**BT_2257 – Lipoprotein, putative, Bacteroides thetaiotaomicron**

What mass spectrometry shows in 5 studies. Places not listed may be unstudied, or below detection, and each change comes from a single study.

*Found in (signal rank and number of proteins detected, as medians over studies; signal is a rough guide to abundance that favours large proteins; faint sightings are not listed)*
• cultured cells; no. 370 of 1900 (4 studies, 310 to 640)
• cultured cells (Bacteroides thetaiotaomicron with Agathobacter rectalis); no. 430 of 2000 (1 study)

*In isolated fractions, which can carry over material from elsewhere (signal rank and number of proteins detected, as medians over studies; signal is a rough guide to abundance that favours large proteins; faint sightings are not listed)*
• cultured cells, membranes; no. 350 of 3200 (1 study)

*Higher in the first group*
• ppGpp0 in rokA deletion vs rokA deletion alone [whole cells of Bacteroides thetaiotaomicron VPI-5482]: 1.7× (n=5)

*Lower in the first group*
• egg-white protein vs glucose as sole carbon source [Bacteroides thetaiotaomicron VPI-5482 cultures in minimal medium]: 1.9× (n=3)
• mucin vs glucose as sole carbon source [Bacteroides thetaiotaomicron VPI-5482 cultures in minimal medium]: 2.3× (n=3)
• soy protein vs glucose as sole carbon source [Bacteroides thetaiotaomicron VPI-5482 cultures in minimal medium]: 1.8× (n=3)
• co-culture with Agathobacter rectalis vs mono-culture [Bacteroides thetaiotaomicron grown anaerobically in mGAM medium]: 1.6× (n=4)
• BT1221 (G6PDH) deletion vs wild type [whole cells of Bacteroides thetaiotaomicron VPI-5482]: 1.9× (n=6)
• rokA (glucokinase) deletion vs wild type [whole cells of Bacteroides thetaiotaomicron VPI-5482]: 2.1× (n=5)